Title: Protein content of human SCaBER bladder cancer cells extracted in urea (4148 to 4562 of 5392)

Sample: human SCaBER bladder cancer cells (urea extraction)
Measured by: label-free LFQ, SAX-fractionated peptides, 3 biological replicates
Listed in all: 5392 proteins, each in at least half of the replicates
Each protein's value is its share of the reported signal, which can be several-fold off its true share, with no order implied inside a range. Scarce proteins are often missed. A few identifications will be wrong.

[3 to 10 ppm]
gene_name	accession	description
AAMDC	Q9H7C9	Mth938 domain-containing protein
ABCB10	Q9NRK6	ATP-binding cassette sub-family B member 10, mitochondrial
ABCB6	Q9NP58	ATP-binding cassette sub-family B member 6
ABLIM3	O94929	Actin-binding LIM protein 3
ACAD10	Q6JQN1	Acyl-CoA dehydrogenase family member 10
ACADS	P16219	Short-chain specific acyl-CoA dehydrogenase, mitochondrial
ACOT1	Q86TX2	Acyl-coenzyme A thioesterase 1
ACOT8	O14734	Acyl-coenzyme A thioesterase 8
ACTR6	Q9GZN1	Actin-related protein 6
ADAM8	P78325	Disintegrin and metalloproteinase domain-containing protein 8
ADAMTS1	Q9UHI8	A disintegrin and metalloproteinase with thrombospondin motifs 1
AFAP1	Q8N556	Actin filament-associated protein 1
AIDA	Q96BJ3	Axin interactor, dorsalization-associated protein
AKT2	P31751	RAC-beta serine/threonine-protein kinase
AKTIP	Q9H8T0	AKT-interacting protein
ALAD	P13716	Delta-aminolevulinic acid dehydratase
ALG12	Q9BV10	Dol-P-Man:Man(7)GlcNAc(2)-PP-Dol alpha-1,6-mannosyltransferase
ALKBH7	Q9BT30	Alpha-ketoglutarate-dependent dioxygenase alkB homolog 7, mitochondrial
ANAPC16	Q96DE5	Anaphase-promoting complex subunit 16
ANKLE2	Q86XL3	Ankyrin repeat and LEM domain-containing protein 2
ANKRD11	Q6UB99	Ankyrin repeat domain-containing protein 11
AP5Z1	O43299	AP-5 complex subunit zeta-1
APLP2	Q06481	Amyloid beta precursor like protein 2
ARHGAP12	Q8IWW6	Rho GTPase-activating protein 12
ARHGEF28	Q8N1W1	Rho guanine nucleotide exchange factor 28
ARID4B	Q4LE39	AT-rich interactive domain-containing protein 4B
ARL14EP	Q8N8R7	ARL14 effector protein
ARL4A	P40617	ADP-ribosylation factor-like protein 4A
ARRB2	P32121	Beta-arrestin-2
ARRDC1	Q8N5I2	Arrestin domain-containing protein 1
ASAH1	Q13510	Acid ceramidase
ASH1L	Q9NR48	Histone-lysine N-methyltransferase ASH1L
ATP6V1F	Q16864	V-type proton ATPase subunit F
AZIN1	O14977	Antizyme inhibitor 1
BAX	Q07812	Apoptosis regulator BAX
BCR	P11274	Breakpoint cluster region protein
BMP2K	Q9NSY1	BMP-2-inducible protein kinase
BRAP	Q7Z569	BRCA1-associated protein
BRD7	Q9NPI1	Bromodomain-containing protein 7
BRIP1	Q9BX63	Fanconi anemia group J protein
BTD	P43251	Biotinidase
BUB1	O43683	Mitotic checkpoint serine/threonine-protein kinase BUB1
C2CD3	Q4AC94	C2 domain-containing protein 3
C2CD5	Q86YS7	C2 domain-containing protein 5
C3orf38	Q5JPI3	Uncharacterized protein C3orf38
C6orf120	Q7Z4R8	UPF0669 protein C6orf120
C9orf78	Q9NZ63	Splicing factor C9orf78
CARD6	Q9BX69	Caspase recruitment domain-containing protein 6
CARNMT1	Q8N4J0	Carnosine N-methyltransferase
CAV2	P51636	Caveolin-2
CCNA2	P20248	Cyclin-A2
CCND1	P24385	G1/S-specific cyclin-D1
CDAN1	Q8IWY9	Codanin-1
CDC25B	P30305	M-phase inducer phosphatase 2
CDC42BPA	Q5VT25	Serine/threonine-protein kinase MRCK alpha
CDH2	P19022	Cadherin-2
CDK13	Q14004	Cyclin-dependent kinase 13
CDK4	P11802	Cyclin-dependent kinase 4
CDK5	Q00535	Cyclin-dependent kinase 5
CENPC	Q03188	Centromere protein C
CENPF	P49454	Centromere protein F
CENPH	Q9H3R5	Centromere protein H
CENPK	Q9BS16	Centromere protein K
CENPT	Q96BT3	Centromere protein T
CGAS	Q8N884	Cyclic GMP-AMP synthase
CHCHD2/CHCHD2P9	Q9Y6H1	Coiled-coil-helix-coiled-coil-helix domain-containing protein 2
CHD2	O14647	Chromodomain-helicase-DNA-binding protein 2
CIB1	Q99828	Calcium and integrin-binding protein 1
CLCN7	P51798	H(+)/Cl(-) exchange transporter 7
CLIC3	O95833	Chloride intracellular channel protein 3
CLP1	Q92989	Polyribonucleotide 5'-hydroxyl-kinase Clp1
CLSTN1	O94985	Calsyntenin-1
CMBL	Q96DG6	Carboxymethylenebutenolidase homolog
CNKSR1	Q969H4	Connector enhancer of kinase suppressor of ras 1
CNOT4	O95628	CCR4-NOT transcription complex subunit 4
COG4	Q9H9E3	Conserved oligomeric Golgi complex subunit 4
COMMD7	Q86VX2	COMM domain-containing protein 7
COMMD8	Q9NX08	COMM domain-containing protein 8
CORO1A	P31146	Coronin-1A
CPSF7	Q8N684	Cleavage and polyadenylation specificity factor subunit 7
CTHRC1	Q96CG8	Collagen triple helix repeat-containing protein 1
CTSV	O60911	Cathepsin L2
CXADR	P78310	Coxsackievirus and adenovirus receptor
CYP20A1	Q6UW02	Cytochrome P450 20A1
CYP24A1	Q07973	1,25-dihydroxyvitamin D(3) 24-hydroxylase, mitochondrial
CYP27B1	O15528	25-hydroxyvitamin D-1 alpha hydroxylase, mitochondrial
DDX19B	Q9UMR2	ATP-dependent RNA helicase DDX19B
DENND4A	Q7Z401	C-myc promoter-binding protein
DHX40	Q8IX18	Probable ATP-dependent RNA helicase DHX40
DNAAF2	Q9NVR5	Protein kintoun
DNAH2	Q9P225	Dynein axonemal heavy chain 2
DNAJB6	O75190	DnaJ homolog subfamily B member 6
DPH1	Q9BZG8	2-(3-amino-3-carboxypropyl)histidine synthase subunit 1
DTWD1	Q8N5C7	tRNA-uridine aminocarboxypropyltransferase 1
DUSP9	Q99956	Dual specificity protein phosphatase 9
DVL2	O14641	Segment polarity protein dishevelled homolog DVL-2
DYNC2LI1	Q8TCX1	Cytoplasmic dynein 2 light intermediate chain 1
EDF1	O60869	Endothelial differentiation-related factor 1
EFCAB14	O75071	EF-hand calcium-binding domain-containing protein 14
EIF4EBP1	Q13541	Eukaryotic translation initiation factor 4E-binding protein 1
ELF2	Q15723	ETS-related transcription factor Elf-2
ELP3	Q9H9T3	Elongator complex protein 3
ENO3	P13929	Beta-enolase
ERGIC3	Q9Y282	Endoplasmic reticulum-Golgi intermediate compartment protein 3
ERI1	Q8IV48	3'-5' exoribonuclease 1
ESPL1	Q14674	Separin
ESRRA	P11474	Steroid hormone receptor ERR1
ETNK1	Q9HBU6	Ethanolamine kinase 1
EWSR1	Q01844	RNA-binding protein EWS
EXOSC4	Q9NPD3	Exosome complex component RRP41
FBXL20	Q96IG2	F-box/LRR-repeat protein 20
FBXW2	Q9UKT8	F-box/WD repeat-containing protein 2
FCHO2	Q0JRZ9	F-BAR domain only protein 2
FGD6	Q6ZV73	FYVE, RhoGEF and PH domain-containing protein 6
FGF2	P09038	Fibroblast growth factor 2
FGFBP1	Q14512	Fibroblast growth factor-binding protein 1
FHIP1A	Q05DH4	FHF complex subunit HOOK-interacting protein 1A
FIBP	O43427	Acidic fibroblast growth factor intracellular-binding protein
FLCN	Q8NFG4	Folliculin
FLNC	Q14315	Filamin-C
FMNL2	Q96PY5	Formin-like protein 2
FPGT	O14772	Fucose-1-phosphate guanylyltransferase
FRK	P42685	Tyrosine-protein kinase FRK
GALNS	P34059	N-acetylgalactosamine-6-sulfatase
GEMIN7	Q9H840	Gem-associated protein 7
GGA2	Q9UJY4	ADP-ribosylation factor-binding protein GGA2
GINS4	Q9BRT9	DNA replication complex GINS protein SLD5
GLRX5	Q86SX6	Glutaredoxin-related protein 5, mitochondrial
GLTP	Q9NZD2	Glycolipid transfer protein
GMNN	O75496	Geminin
GNA12	Q03113	Guanine nucleotide-binding protein subunit alpha-12
GNG12	Q9UBI6	Guanine nucleotide-binding protein G(I)/G(S)/G(O) subunit gamma-12
GOLGA5	Q8TBA6	Golgin subfamily A member 5
GOLGA7	Q7Z5G4	Golgin subfamily A member 7
GORAB	Q5T7V8	RAB6-interacting golgin
GRAMD1A	Q96CP6	Protein Aster-A
GTF2H2/GTF2H2C	Q13888	General transcription factor IIH subunit 2
GTF3C3	Q9Y5Q9	General transcription factor 3C polypeptide 3
GYG1	P46976	Glycogenin-1
H3C15/H3-3A/H3C1/…	Q71DI3	Histone H3.2
HAS3	O00219	Hyaluronan synthase 3
HAUS6	Q7Z4H7	HAUS augmin-like complex subunit 6
HAUS7	Q99871	HAUS augmin-like complex subunit 7
HIF1AN	Q9NWT6	Hypoxia-inducible factor 1-alpha inhibitor
HLA-DRA	P01903	HLA class II histocompatibility antigen, DR alpha chain
HOOK1	Q9UJC3	Protein Hook homolog 1
HS2ST1	Q7LGA3	Heparan sulfate 2-O-sulfotransferase 1
HSD17B11	Q8NBQ5	Estradiol 17-beta-dehydrogenase 11
HSDL1	Q3SXM5	Inactive hydroxysteroid dehydrogenase-like protein 1
HTRA1	Q92743	Serine protease HTRA1
ID1	P41134	DNA-binding protein inhibitor ID-1
IFT27	Q9BW83	Intraflagellar transport protein 27 homolog
INTS2	Q9H0H0	Integrator complex subunit 2
INTS4	Q96HW7	Integrator complex subunit 4
IP6K1	Q92551	Inositol hexakisphosphate kinase 1
IRF2BPL	Q9H1B7	Probable E3 ubiquitin-protein ligase IRF2BPL
IRF9	Q00978	Interferon regulatory factor 9
ITGB8	P26012	Integrin beta-8
JMJD6	Q6NYC1	Bifunctional arginine demethylase and lysyl-hydroxylase JMJD6
JMJD8	Q96S16	JmjC domain-containing protein 8
KANK2	Q63ZY3	KN motif and ankyrin repeat domain-containing protein 2
KANSL1	Q7Z3B3	KAT8 regulatory NSL complex subunit 1
KAT7	O95251	Histone acetyltransferase KAT7
KATNA1	O75449	Katanin p60 ATPase-containing subunit A1
KCTD10	Q9H3F6	BTB/POZ domain-containing adapter for CUL3-mediated RhoA degradation protein 3
KCTD12	Q96CX2	BTB/POZ domain-containing protein KCTD12
KDM5A	P29375	Lysine-specific demethylase 5A
KDM5B	Q9UGL1	Lysine-specific demethylase 5B
KIF3B	O15066	Kinesin-like protein KIF3B
KIRREL1	Q96J84	Kin of IRRE-like protein 1
KLC2	Q9H0B6	Kinesin light chain 2
KLC4	Q9NSK0	Kinesin light chain 4
KMT2D	O14686	Histone-lysine N-methyltransferase 2D
KPTN	Q9Y664	KICSTOR complex protein kaptin
KRIT1	O00522	Krev interaction trapped protein 1
KRT16	P08779	Keratin, type I cytoskeletal 16
KRT80	Q6KB66	Keratin, type II cytoskeletal 80
KYAT3	Q6YP21	Kynurenine--oxoglutarate transaminase 3
L3HYPDH	Q96EM0	Trans-3-hydroxy-L-proline dehydratase
LARP4B	Q92615	La-related protein 4B
LDLRAP1	Q5SW96	Low density lipoprotein receptor adapter protein 1
LENG1	Q96BZ8	Leukocyte receptor cluster member 1
LIMD1	Q9UGP4	LIM domain-containing protein 1
LRCH4	O75427	Leucine-rich repeat and calponin homology domain-containing protein 4
LRP5	O75197	Low-density lipoprotein receptor-related protein 5
LRRC41	Q15345	Leucine-rich repeat-containing protein 41
LRRC8C	Q8TDW0	Volume-regulated anion channel subunit LRRC8C
LRRC8E	Q6NSJ5	Volume-regulated anion channel subunit LRRC8E
LSM5	Q9Y4Y9	U6 snRNA-associated Sm-like protein LSm5
LZTFL1	Q9NQ48	Leucine zipper transcription factor-like protein 1
MACO1	Q8N5G2	Macoilin
MAD2L2	Q9UI95	Mitotic spindle assembly checkpoint protein MAD2B
MAP4K2	Q12851	Mitogen-activated protein kinase kinase kinase kinase 2
MAP4K3	Q8IVH8	Mitogen-activated protein kinase kinase kinase kinase 3
MAP4K4	O95819	Mitogen-activated protein kinase kinase kinase kinase 4
MAPKAP1	Q9BPZ7	Target of rapamycin complex 2 subunit MAPKAP1
MCL1	Q07820	Induced myeloid leukemia cell differentiation protein Mcl-1
MED7	O43513	Mediator of RNA polymerase II transcription subunit 7
MEST	Q5EB52	Mesoderm-specific transcript homolog protein
MIA2	Q96PC5	Melanoma inhibitory activity protein 2
MIX23	Q4VC31	Protein MIX23
MMACHC	Q9Y4U1	Cyanocobalamin reductase / alkylcobalamin dealkylase
MPDZ	O75970	Multiple PDZ domain protein
MRPL34	Q9BQ48	Large ribosomal subunit protein bL34m
MRPL51	Q4U2R6	Large ribosomal subunit protein mL51
MRPL55	Q7Z7F7	Large ribosomal subunit protein mL55
MRPS11	P82912	Small ribosomal subunit protein uS11m
MRTFA	Q969V6	Myocardin-related transcription factor A
MTERF3	Q96E29	Transcription termination factor 3, mitochondrial
MTF2	Q9Y483	Metal-response element-binding transcription factor 2
MTG2	Q9H4K7	Mitochondrial ribosome-associated GTPase 2
MTMR12	Q9C0I1	Myotubularin-related protein 12
MTPAP	Q9NVV4	Poly(A) RNA polymerase, mitochondrial
MYLK	Q15746	Myosin light chain kinase, smooth muscle
MYORG	Q6NSJ0	Myogenesis-regulating glycosidase
NAA30	Q147X3	N-alpha-acetyltransferase 30
NBEAL1	Q6ZS30	Neurobeachin-like protein 1
NBN	O60934	Nibrin
NCF2	P19878	Neutrophil cytosol factor 2
NCOA4	Q13772	Nuclear receptor coactivator 4
NCOA7	Q8NI08	Nuclear receptor coactivator 7
NDUFA6	P56556	NADH dehydrogenase [ubiquinone] 1 alpha subcomplex subunit 6
NECAP2	Q9NVZ3	Adaptin ear-binding coat-associated protein 2
NEDD9	Q14511	Enhancer of filamentation 1
NEK1	Q96PY6	Serine/threonine-protein kinase Nek1
NELFA	Q9H3P2	Negative elongation factor A
NFATC3	Q12968	Nuclear factor of activated T-cells, cytoplasmic 3
NFIA	Q12857	Nuclear factor 1 A-type
NFKBIB	Q15653	NF-kappa-B inhibitor beta
NME7	Q9Y5B8	Nucleoside diphosphate kinase homolog 7
NOL12	Q9UGY1	Nucleolar protein 12
NQO2	P16083	Ribosyldihydronicotinamide dehydrogenase [quinone]
NR3C1	P04150	Glucocorticoid receptor
NRIP1	P48552	Nuclear receptor-interacting protein 1
NSA2	O95478	Ribosome biogenesis protein NSA2 homolog
NSD1	Q96L73	Histone-lysine N-methyltransferase, H3 lysine-36 specific
NSD2	O96028	Histone-lysine N-methyltransferase NSD2
NTPCR	Q9BSD7	Cancer-related nucleoside-triphosphatase
NUDT12	Q9BQG2	NAD-capped RNA hydrolase NUDT12
OBSL1	O75147	Obscurin-like protein 1
OGG1	O15527	N-glycosylase/DNA lyase
ORMDL1	Q9P0S3	ORM1-like protein 1
OTULIN	Q96BN8	Ubiquitin thioesterase otulin
OXSM	Q9NWU1	3-oxoacyl-[acyl-carrier-protein] synthase, mitochondrial
PAF1	Q8N7H5	RNA polymerase II-associated factor 1 homolog
PARD3	Q8TEW0	Partitioning defective 3 homolog
PARVA	Q9NVD7	Alpha-parvin
PAWR	Q96IZ0	PRKC apoptosis WT1 regulator protein
PAXIP1	Q6ZW49	PAX-interacting protein 1
PBRM1	Q86U86	Protein polybromo-1
PCDH1	Q08174	Protocadherin-1
PCNT	O95613	Pericentrin
PCNX3	Q9H6A9	Pecanex-like protein 3
PDCD4	Q53EL6	Programmed cell death protein 4
PDCD5	O14737	Programmed cell death protein 5
PDE4D	Q08499	3',5'-cyclic-AMP phosphodiesterase 4D
PDE4DIP	Q5VU43	Myomegalin
PDSS1	Q5T2R2	All trans-polyprenyl-diphosphate synthase PDSS1
PGRMC1	O00264	Membrane-associated progesterone receptor component 1
PHF10	Q8WUB8	PHD finger protein 10
PIGU	Q9H490	GPI-anchor transamidase component PIGU
PIK3R1	P27986	Phosphatidylinositol 3-kinase regulatory subunit alpha
PIP5K1A	Q99755	Phosphatidylinositol 4-phosphate 5-kinase type-1 alpha
PKP4	Q99569	Plakophilin-4
PLEKHA5	Q9HAU0	Pleckstrin homology domain-containing family A member 5
PLEKHM1	Q9Y4G2	Pleckstrin homology domain-containing family M member 1
PMF1	Q6P1K2	Polyamine-modulated factor 1
POGLUT1	Q8NBL1	Protein O-glucosyltransferase 1
POLR3B	Q9NW08	DNA-directed RNA polymerase III subunit RPC2
POMK	Q9H5K3	Protein O-mannose kinase
PPHLN1	Q8NEY8	Periphilin-1
PPP2R1B	P30154	Serine/threonine-protein phosphatase 2A 65 kDa regulatory subunit A beta isoform
PPP2R5A	Q15172	Serine/threonine-protein phosphatase 2A 56 kDa regulatory subunit alpha isoform
PPP4R2	Q9NY27	Serine/threonine-protein phosphatase 4 regulatory subunit 2
PPP6C	O00743	Serine/threonine-protein phosphatase 6 catalytic subunit
PRAG1	Q86YV5	Inactive tyrosine-protein kinase PRAG1
PRELID3B	Q9Y3B1	PRELI domain containing protein 3B
PRR12	Q9ULL5	Proline-rich protein 12
PRR14L	Q5THK1	Protein PRR14L
PRR3	P79522	Proline-rich protein 3
PRUNE1	Q86TP1	Exopolyphosphatase PRUNE1
PSMG4	Q5JS54	Proteasome assembly chaperone 4
PTPN9	P43378	Tyrosine-protein phosphatase non-receptor type 9
R3HDM1	Q15032	R3H domain-containing protein 1
RAB11FIP5	Q9BXF6	Rab11 family-interacting protein 5
RAB18	Q9NP72	Ras-related protein Rab-18
RABEPK	Q7Z6M1	Rab9 effector protein with kelch motifs
RABGGTA	Q92696	Geranylgeranyl transferase type-2 subunit alpha
RABGGTB	P53611	Geranylgeranyl transferase type-2 subunit beta
RAC1/RAC3	P63000	Ras-related C3 botulinum toxin substrate 1
RAD51D	O75771	DNA repair protein RAD51 homolog 4
RANBP3	Q9H6Z4	Ran-binding protein 3
RAPGEF6	Q8TEU7	Rap guanine nucleotide exchange factor 6
RBBP6	Q7Z6E9	E3 ubiquitin-protein ligase RBBP6
RBM45	Q8IUH3	RNA-binding protein 45
RCC1L	Q96I51	RCC1-like G exchanging factor-like protein
RCOR1	Q9UKL0	REST corepressor 1
RDH10	Q8IZV5	Retinol dehydrogenase 10
RINT1	Q6NUQ1	RAD50-interacting protein 1
RNF40	O75150	E3 ubiquitin-protein ligase BRE1B
RPS25	P62851	Small ribosomal subunit protein eS25
RRAGC	Q9HB90	Ras-related GTP-binding protein C
RRP1	P56182	Ribosomal RNA processing protein 1 homolog A
RRP7A	Q9Y3A4	Ribosomal RNA-processing protein 7 homolog A
RRP8	O43159	Ribosomal RNA-processing protein 8
RSBN1	Q5VWQ0	Lysine-specific demethylase 9
SACM1L	Q9NTJ5	Phosphatidylinositol-3-phosphatase SAC1
SAMD9L	Q8IVG5	Sterile alpha motif domain-containing protein 9-like
SAP30BP	Q9UHR5	SAP30-binding protein
SASS6	Q6UVJ0	Spindle assembly abnormal protein 6 homolog
SCYL3	Q8IZE3	Protein-associating with the carboxyl-terminal domain of ezrin
SEC22A	Q96IW7	Vesicle-trafficking protein SEC22a
SECISBP2L	Q93073	Selenocysteine insertion sequence-binding protein 2-like
SEMA3C	Q99985	Semaphorin-3C
SENP3	Q9H4L4	Sentrin-specific protease 3
SERPINA10	Q9UK55	Protein Z-dependent protease inhibitor
SFXN2	Q96NB2	Sideroflexin-2
SH3RF1	Q7Z6J0	E3 ubiquitin-protein ligase SH3RF1
SIRT1	Q96EB6	NAD-dependent protein deacetylase sirtuin-1
SIRT2	Q8IXJ6	NAD-dependent protein deacetylase sirtuin-2
SIRT3	Q9NTG7	NAD-dependent protein deacetylase sirtuin-3, mitochondrial
SIRT5	Q9NXA8	NAD-dependent protein deacylase sirtuin-5, mitochondrial
SKA3	Q8IX90	Spindle and kinetochore-associated protein 3
SKIL	P12757	Ski-like protein
SKP2	Q13309	S-phase kinase-associated protein 2
SLC20A1	Q8WUM9	Sodium-dependent phosphate transporter 1
SLC2A1	P11166	Solute carrier family 2, facilitated glucose transporter member 1
SLC4A1AP	Q9BWU0	Kanadaptin
SLC9A1	P19634	Sodium/hydrogen exchanger 1
SLU7	O95391	Pre-mRNA-splicing factor SLU7
SMAD2/SMAD3	Q15796	Mothers against decapentaplegic homolog 2
SMC5	Q8IY18	Structural maintenance of chromosomes protein 5
SMG5	Q9UPR3	Nonsense-mediated mRNA decay factor SMG5
SNRPA	P09012	U1 small nuclear ribonucleoprotein A
SNTB2	Q13425	Beta-2-syntrophin
SNX14	Q9Y5W7	Sorting nexin-14
SNX7	Q9UNH6	Sorting nexin-7
SORL1	Q92673	Sortilin-related receptor
SOX15	O60248	Transcription factor SOX-15
SPAG1	Q07617	Sperm-associated antigen 1
SPC24	Q8NBT2	Kinetochore protein Spc24
SPEN	Q96T58	Msx2-interacting protein
SPRYD4	Q8WW59	SPRY domain-containing protein 4
SPTBN2	O15020	Spectrin beta chain, non-erythrocytic 2
SRSF9	Q13242	Serine/arginine-rich splicing factor 9
STAMBP	O95630	STAM-binding protein
STARD5	Q9NSY2	StAR-related lipid transfer protein 5
STX18	Q9P2W9	Syntaxin-18
SUDS3	Q9H7L9	Sin3 histone deacetylase corepressor complex component SDS3
SUFU	Q9UMX1	Suppressor of fused homolog
SURF1	Q15526	Surfeit locus protein 1
SYTL1	Q8IYJ3	Synaptotagmin-like protein 1
TAB2	Q9NYJ8	TGF-beta-activated kinase 1 and MAP3K7-binding protein 2
TAF1C	Q15572	TATA box-binding protein-associated factor RNA polymerase I subunit C
TAF6	P49848	Transcription initiation factor TFIID subunit 6
TAPBPL	Q9BX59	Tapasin-related protein
TATDN1	Q6P1N9	Deoxyribonuclease TATDN1
TBC1D22A/TBC1D22B	Q8WUA7	TBC1 domain family member 22A
TBC1D4	O60343	TBC1 domain family member 4
TBPL1	P62380	TATA box-binding protein-like 1
TCEA1	P23193	Transcription elongation factor A protein 1
TDRKH	Q9Y2W6	Tudor and KH domain-containing protein
TEX30	Q5JUR7	Testis-expressed protein 30
TFAP4	Q01664	Transcription factor AP-4
TFIP11	Q9UBB9	Tuftelin-interacting protein 11
THG1L	Q9NWX6	Probable tRNA(His) guanylyltransferase
TLE5	Q08117	TLE family member 5
TLK2	Q86UE8	Serine/threonine-protein kinase tousled-like 2
TMED3	Q9Y3Q3	Transmembrane emp24 domain-containing protein 3
TMEM39A	Q9NV64	Transmembrane protein 39A
TNFRSF1A	P19438	Tumor necrosis factor receptor superfamily member 1A
TOM1L2	Q6ZVM7	TOM1-like protein 2
TOPBP1	Q92547	DNA topoisomerase 2-binding protein 1
TPRG1L	Q5T0D9	Tumor protein p63-regulated gene 1-like protein
TRABD	Q9H4I3	TraB domain-containing protein
TRAPPC10	P48553	Trafficking protein particle complex subunit 10
TRAPPC5	Q8IUR0	Trafficking protein particle complex subunit 5
TRIM5	Q9C035	Tripartite motif-containing protein 5
TRIOBP	Q9H2D6	TRIO and F-actin-binding protein
TRMT12	Q53H54	tRNA wybutosine-synthesizing protein 2 homolog
TRMT61B	Q9BVS5	tRNA (adenine(58)-N(1))-methyltransferase, mitochondrial
TSC22D2	O75157	TSC22 domain family protein 2
UGCG	Q16739	Ceramide glucosyltransferase
UGGT2	Q9NYU1	UDP-glucose:glycoprotein glucosyltransferase 2
UGT1A6/UGT1A8/UGT1A10/…	P19224	UDP-glucuronosyltransferase 1A6
URGCP	Q8TCY9	Up-regulator of cell proliferation
USP19	O94966	Ubiquitin carboxyl-terminal hydrolase 19
USP32	Q8NFA0	Ubiquitin carboxyl-terminal hydrolase 32
VPS11	Q9H270	Vacuolar protein sorting-associated protein 11 homolog
VPS13D	Q5THJ4	Intermembrane lipid transfer protein VPS13D
VPS28	Q9UK41	Vacuolar protein sorting-associated protein 28 homolog
VPS50	Q96JG6	Syndetin
WASF2	Q9Y6W5	Actin-binding protein WASF2
WASHC3	Q9Y3C0	WASH complex subunit 3
WBP11	Q9Y2W2	WW domain-binding protein 11
WDR45B	Q5MNZ6	WD repeat domain phosphoinositide-interacting protein 3
WDR59	Q6PJI9	GATOR2 complex protein WDR59
WDR76	Q9H967	WD repeat-containing protein 76
WDR81	Q562E7	WD repeat-containing protein 81
WIZ	O95785	Protein Wiz
XRCC1	P18887	DNA repair protein XRCC1
YTHDF2	Q9Y5A9	YTH domain-containing family protein 2
YY1AP1	Q9H869	YY1-associated protein 1
ZBTB33	Q86T24	Transcriptional regulator Kaiso
ZC3HAV1L	Q96H79	Zinc finger CCCH-type antiviral protein 1-like
ZFYVE19	Q96K21	Abscission/NoCut checkpoint regulator
ZGPAT	Q8N5A5	Zinc finger CCCH-type with G patch domain-containing protein
ZMIZ1	Q9ULJ6	Zinc finger MIZ domain-containing protein 1
ZMYM2	Q9UBW7	Zinc finger MYM-type protein 2
ZNF106	Q9H2Y7	Zinc finger protein 106
ZNF217	O75362	Zinc finger protein 217
ZNF248	Q8NDW4	Zinc finger protein 248
ZNF592	Q92610	Zinc finger protein 592
ZNHIT6	Q9NWK9	Box C/D snoRNA protein 1
ZSWIM8	A7E2V4	Zinc finger SWIM domain-containing protein 8